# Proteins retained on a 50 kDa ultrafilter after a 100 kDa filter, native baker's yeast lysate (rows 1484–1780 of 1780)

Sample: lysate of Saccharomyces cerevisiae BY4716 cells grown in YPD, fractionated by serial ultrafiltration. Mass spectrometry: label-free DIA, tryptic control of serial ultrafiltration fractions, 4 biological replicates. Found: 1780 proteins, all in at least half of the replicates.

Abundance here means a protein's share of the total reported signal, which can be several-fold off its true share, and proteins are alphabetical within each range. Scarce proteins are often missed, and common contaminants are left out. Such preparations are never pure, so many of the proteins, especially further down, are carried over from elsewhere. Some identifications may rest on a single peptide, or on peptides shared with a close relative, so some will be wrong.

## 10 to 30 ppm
gene	description
ABZ2	Aminodeoxychorismate lyase
ACK1	Activator of C kinase protein 1
AFT1	Iron-regulated transcriptional activator AFT1
AHA1	Hsp90 co-chaperone AHA1
ALY1	Arrestin-related trafficking adapter 6
ARB1	ABC transporter ATP-binding protein ARB1
ARC40	Actin-related protein 2/3 complex subunit 1
ARF1	ADP-ribosylation factor 1
ARP3	Actin-related protein 3
AZF1	Transcription factor AZF1
BCH1	Protein BCH1
BMS1	Ribosome biogenesis protein BMS1
BOL3	BolA-like protein 3
BRX1	Ribosome biogenesis protein BRX1
BUL1	Ubiquitin ligase-binding protein BUL1
CBK1	Serine/threonine-protein kinase CBK1
CDC34	Ubiquitin-conjugating enzyme E2-34 kDa
COR1	Cytochrome b-c1 complex subunit 1, mitochondrial
CSS1	Secreted protein CSS1
CUE3	RQC trigger complex subunit CUE3
CWC21	Pre-mRNA-splicing factor CWC21
CYR1	Adenylate cyclase
DAL81	Transcriptional activator protein DAL81
DAT1	Oligo(A)/oligo(T)-binding protein
DBP1	ATP-dependent RNA helicase DBP1
DNF2	Phospholipid-transporting ATPase DNF2
DNM1	Dynamin-related protein DNM1
DPM1	Dolichol-phosphate mannosyltransferase
DRS1	ATP-dependent RNA helicase DRS1
DUN1	DNA damage response protein kinase DUN1
ENT5	Epsin-5
ESC2	Protein ESC2
ESF2	Pre-rRNA-processing protein ESF2
FIT2	Facilitator of iron transport 2
FPK1	Flippase kinase 1
GCD1	Translation initiation factor eIF2B subunit gamma
GIN4	Serine/threonine-protein kinase GIN4
GSH1	Glutamate--cysteine ligase
GZF3	Protein GZF3
HAP2	Transcriptional activator HAP2
HAS1	ATP-dependent RNA helicase HAS1
HAT2	Histone acetyltransferase type B subunit 2
HBS1	Elongation factor 1 alpha-like protein
HPA3	D-amino-acid N-acetyltransferase HPA3
HRR25	Casein kinase I homolog HRR25
HUA1	Proline-rich protein HUA1
ILV6	Acetolactate synthase small subunit, mitochondrial
IOC2	ISWI one complex protein 2
KAP123	Importin subunit beta-4
KIN1	Serine/threonine protein kinase KIN1
KRR1	KRR1 small subunit processome component
LAP3	Cysteine proteinase 1, mitochondrial
LEU4	2-isopropylmalate synthase
LHS1	Heat shock protein 70 homolog LHS1
LSM1	LSM1-LSM7 complex subunit LSM1
LSM4	LSM complex subunit LSM4
MAD1	Spindle assembly checkpoint component MAD1
MEF1	Elongation factor G, mitochondrial
MET4	Transcriptional activator of sulfur metabolism MET4
MHT1	Homocysteine S-methyltransferase 1
MIX14	Mitochondrial intermembrane space cysteine motif-containing protein MIX14
MOT2	General negative regulator of transcription subunit 4
MPM1	Mitochondrial peculiar membrane protein 1
MSG5	Tyrosine-protein phosphatase MSG5
MSN4	Zinc finger protein MSN4
MTR4	ATP-dependent RNA helicase DOB1
MYO2	Myosin-2
NBL1	N-terminal-borealin-like protein
NOC2	Nucleolar complex protein 2
NOP19	Nucleolar protein 19
NOP7	Pescadillo homolog
NPL4	Nuclear protein localization protein 4
NRP1	Putative RNA-binding protein involved in heterochromatin assembly
NUG1	Nuclear GTP-binding protein NUG1
OTU2	OTU domain-containing protein 2
PAA1	Polyamine N-acetyltransferase 1
PEF1	Peflin
PEP5	E3 ubiquitin-protein ligase PEP5
PET117	Protein PET117, mitochondrial
PHB2	Prohibitin-2
PHO23	Transcriptional regulatory protein PHO23
PLP2	Phosducin-like protein 2
POL12	DNA polymerase alpha subunit B
PPX1	Polyphosphatase
PRK1	Actin-regulating kinase PRK1
PRM4	Pheromone-regulated membrane protein 4
PTI1	Protein PTI1
PTP1	Tyrosine-protein phosphatase 1
PUS7	Multisubstrate pseudouridine synthase 7
RCR2	Protein RCR2
REP2	Partitioning protein REP2
RIB5	Riboflavin synthase
RNQ1	[PIN+] prion protein RNQ1
ROK1	ATP-dependent RNA helicase ROK1
RPA190	DNA-directed RNA polymerase I subunit RPA190
RPC31	DNA-directed RNA polymerase III subunit RPC7
RPL16A	Large ribosomal subunit protein uL13A
RPL22A	Large ribosomal subunit protein eL22A
RPL9A	Large ribosomal subunit protein uL6A
RPN9	26S proteasome regulatory subunit RPN9
RPS10B/RPS10A	Small ribosomal subunit protein eS10B
RPS9A	Small ribosomal subunit protein uS4A
RQT4	RQC trigger complex subunit RQT4
RRP17	Ribosomal RNA-processing protein 17
RTS1	Serine/threonine-protein phosphatase 2A 56 kDa regulatory subunit delta isoform
RTT103	Regulator of Ty1 transposition protein 103
RVS167	Reduced viability upon starvation protein 167
SAM2	S-adenosylmethionine synthase 2
SCJ1	DnaJ-related protein SCJ1
SCT1	Glycerol-3-phosphate O-acyltransferase 1
SEC12	Guanine nucleotide-exchange factor SEC12
SEC2	Rab guanine nucleotide exchange factor SEC2
SEN1	Helicase SEN1
SFP1	Transcription factor SFP1
SGF73	SAGA complex subunit SGF73
SGV1	Serine/threonine-protein kinase BUR1
SHE10	Outer spore wall assembly protein SHE10
SIR2	NAD-dependent histone deacetylase SIR2
SMB1	Small nuclear ribonucleoprotein-associated protein B
SNF6	Transcription regulatory protein SNF6
SPC42	Spindle pole body component SPC42
SPO12	Sporulation-specific protein 12
SPO24	Sporulation protein 24
SPT15	TATA-box-binding protein
SPT16	FACT complex subunit SPT16
SRB6	Mediator of RNA polymerase II transcription subunit 22
SRM1	Guanine nucleotide exchange factor SRM1
SRN2	Protein SRN2
STE18	Guanine nucleotide-binding protein subunit gamma
TAF4	Transcription initiation factor TFIID subunit 4
TIR1	Cold shock-induced protein TIR1
TPD3	Protein phosphatase PP2A regulatory subunit A
TPK2	cAMP-dependent protein kinase type 2
TSR2	Pre-rRNA-processing protein TSR2
USO1	Intracellular protein transport protein USO1
UTP25	U3 small nucleolar RNA-associated protein 25
UTP7	U3 small nucleolar RNA-associated protein 7
VFA1	VPS4-associated protein 1
VHR1	Transcription factor VHR1
VPS51	Vacuolar protein sorting-associated protein 51
VPS54	Vacuolar protein sorting-associated protein 54
VTC3	Vacuolar transporter chaperone 3 complex subunit 3
YAH1	Adrenodoxin homolog, mitochondrial
YCR102C/YLR460C	Uncharacterized protein YCR102C
YDL085C-A	SERF-like protein YDL085C-A
YER156C	MYG1 protein YER156C
YJL049W	Uncharacterized protein YJL049W
YJU2	Splicing factor YJU2
YLR271W	Uncharacterized protein YLR271W
YLR363W-A	Uncharacterized protein YLR363W-A
YLR413W	Cell membrane protein YLR413W
YMR114C	Abasic site processing protein YMR114C
YMR196W	Uncharacterized protein YMR196W
YOL057W	Probable dipeptidyl peptidase 3
YPL150W	Putative serine/threonine-protein kinase YPL150W
YRF1-4/YRF1-3/YRF1-7/…	Y' element ATP-dependent helicase protein 1 copy 4

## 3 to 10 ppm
symbol	protein
ACC1	Acetyl-CoA carboxylase
ARP5	Actin-related protein 5
ASG1	Activator of stress genes 1
ATG20	Autophagy-related protein 20
AVT3	Vacuolar amino acid transporter 3
AVT4	Vacuolar amino acid transporter 4
BUL2	Ubiquitin ligase-binding protein BUL2
CCL1	Cyclin CCL1
CDC39	General negative regulator of transcription subunit 1
CDC73	Cell division control protein 73
COX23	Cytochrome c oxidase-assembly factor COX23, mitochondrial
CUP2	Transcriptional activator protein CUP2
DBP2	ATP-dependent RNA helicase DBP2
DFM1	DER1-like family member protein 1
DSC2	DSC E3 ubiquitin ligase complex subunit 2
DSF2	Protein DSF2
DUO1	DASH complex subunit DUO1
ECM38	Glutathione hydrolase proenzyme
ENT4	Epsin-4
ERV25	Endoplasmic reticulum vesicle protein 25
EXG1	Glucan 1,3-beta-glucosidase I/II
FDO1	Protein FDO1
FET3	Iron transport multicopper oxidase FET3
FMP16	Protein FMP16, mitochondrial
FMP41	Oxaloacetate tautomerase FMP41, mitochondrial
FSH2	Family of serine hydrolases 2
GDH1	NADP-specific glutamate dehydrogenase 1
GDS1	Protein GDS1
GLN3	Nitrogen regulatory protein GLN3
GLO4	Hydroxyacylglutathione hydrolase, mitochondrial
GTB1	Glucosidase 2 subunit beta
IES6	Chromatin-remodeling complex subunit IES6
ILV2	Acetolactate synthase catalytic subunit, mitochondrial
IML1	Vacuolar membrane-associated protein IML1
IRC21	Increased recombination centers protein 21
IXR1	Intrastrand cross-link recognition protein
KIN4	Serine/threonine-protein kinase KIN4
KRE33	RNA cytidine acetyltransferase
KTR4	Probable mannosyltransferase KTR4
LCP5	U3 small nucleolar ribonucleoprotein protein LCP5
LGE1	Transcriptional regulatory protein LGE1
LRS4	Monopolin complex subunit LRS4
LYS21	Homocitrate synthase, mitochondrial
MCM6	DNA replication licensing factor MCM6
MCR1	NADH-cytochrome b5 reductase 2
MIC10	MICOS complex subunit MIC10
MKS1	Negative regulator of RAS-cAMP pathway
MOB1	DBF2 kinase activator protein MOB1
MRD1	Multiple RNA-binding domain-containing protein 1
MRI1	Methylthioribose-1-phosphate isomerase
MUM2	Protein MUM2
NAS2	Probable 26S proteasome regulatory subunit p27
NCA3	Beta-glucosidase-like protein NCA3, mitochondrial
NMT1	Glycylpeptide N-tetradecanoyltransferase
NOB1	20S-pre-rRNA D-site endonuclease NOB1
NOP14	Nucleolar complex protein 14
PAH1	Phosphatidic acid phosphohydrolase 1
PDC2	Protein PDC2
PDR5	Pleiotropic ABC efflux transporter of multiple drugs
PEA2	Protein PEA2
PIH1	Protein interacting with Hsp90 1
PKH3	Serine/threonine-protein kinase PKH3
PMT2	Dolichyl-phosphate-mannose--protein mannosyltransferase 2
POL30	Proliferating cell nuclear antigen
PRP2	Pre-mRNA-splicing factor ATP-dependent RNA helicase-like protein PRP2
PUF3	mRNA-binding protein PUF3
RAV1	Regulator of V-ATPase in vacuolar membrane protein 1
RBG1	Ribosome-interacting GTPase 1
RDS2	Regulator of drug sensitivity 2
REI1	Cytoplasmic 60S subunit biogenesis factor REI1
RFC1	Replication factor C subunit 1
RMT2	Protein arginine N-methyltransferase 2
RPB8	DNA-directed RNA polymerases I, II, and III subunit RPABC3
RPC25	DNA-directed RNA polymerase III subunit RPC8
RPN5	26S proteasome regulatory subunit RPN5
RRP8	25S rRNA (adenine(645)-N(1))-methyltransferase
RRP9	Ribosomal RNA-processing protein 9
RRS1	Regulator of ribosome biosynthesis
RRT14	Regulator of rDNA transcription protein 14
RTS3	Protein phosphatase type 2A regulatory subunit RTS3
RVS161	Reduced viability upon starvation protein 161
SAF1	SCF-associated factor 1
SAP30	Transcriptional regulatory protein SAP30
SDS24	Protein SDS24
SEC3	Exocyst complex component SEC3
SED5	Integral membrane protein SED5
SET3	SET domain-containing protein 3
SFT2	Protein transport protein SFT2
SGF11	SAGA complex subunit SGF11
SIP2	SNF1 protein kinase subunit beta-2
SKI2	Antiviral helicase SKI2
SKI7	Superkiller protein 7
SLO1	SCOCO-like protein 1
SMX3	Small nuclear ribonucleoprotein F
SNF5	SWI/SNF chromatin-remodeling complex subunit SNF5
SNU71	U1 small nuclear ribonucleoprotein component SNU71
SOL1	6-phosphogluconolactonase-like protein 1
SPO14	Phospholipase D1
SSK2	MAP kinase kinase kinase SSK2
SWI4	Regulatory protein SWI4
SYT1	Arf guanine nucleotide exchange factor SYT1
TAF7	Transcription initiation factor TFIID subunit 7
TAP42	Type 2A phosphatase-associated protein 42
TAT1	Valine/tyrosine/tryptophan amino-acid permease 1
TFC7	Transcription factor tau 55 kDa subunit
TGL1	Sterol esterase TGL1
TIM50	Mitochondrial import inner membrane translocase subunit TIM50
TIP1	Temperature shock-inducible protein 1
TOM20	Mitochondrial import receptor subunit TOM20
TRM10	tRNA (guanine(9)-N1)-methyltransferase
TY1A-LR4	Transposon Ty1-LR4 Gag polyprotein
UBP2	Ubiquitin carboxyl-terminal hydrolase 2
UFO1	Ubiquitin ligase complex F-box protein UFO1
URA2	Multifunctional protein URA2
UTP22	U3 small nucleolar RNA-associated protein 22
VIR1	Protein virilizer
VPS17	Vacuolar protein sorting-associated protein 17
VPS29	Vacuolar protein sorting-associated protein 29
YCK1	Casein kinase I homolog 1
YDR381C-A	Uncharacterized mitochondrial outer membrane protein YDR381C-A
YET3	Endoplasmic reticulum transmembrane protein 3
YKL023W	Uncharacterized protein YKL023W
YNG2	Chromatin modification-related protein YNG2
YOR283W	Broad-specificity phosphatase YOR283W
YPL108W	Uncharacterized protein YPL108W
YPR022C	Zinc finger protein YPR022C
ZRG8	Zinc-regulated protein 8

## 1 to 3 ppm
symbol	protein_name
ABD1	mRNA cap guanine-N(7) methyltransferase
BAS1	Myb-like DNA-binding protein BAS1
CLB2	G2/mitotic-specific cyclin-2
ERG3	Delta(7)-sterol 5(6)-desaturase ERG3
GAR1	H/ACA ribonucleoprotein complex subunit GAR1
IES3	Ino eighty subunit 3
MAG2	E3 ubiquitin-protein ligase MAG2
MED2	Mediator of RNA polymerase II transcription subunit 2
MRE11	Double-strand break repair protein MRE11
RDH54	DNA repair and recombination protein RDH54
SRP68	Signal recognition particle subunit SRP68
SUR7	Protein SUR7
YPK1	Serine/threonine-protein kinase YPK1

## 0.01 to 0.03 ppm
gene	protein_name
GLY1	Low specificity L-threonine aldolase